Homoserine O-acetyltransferase (NCU00536) in Neurospora crassa

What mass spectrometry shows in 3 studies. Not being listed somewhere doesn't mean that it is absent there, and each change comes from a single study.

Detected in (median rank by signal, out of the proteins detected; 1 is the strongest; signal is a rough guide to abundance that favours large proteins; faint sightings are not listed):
conidia | rank 1500 of 3600 (1 study)
cultured cells | rank 1700 of 3200 (2 studies, 1600 to 1800)
mycelium | rank 2000 of 3600 (1 study)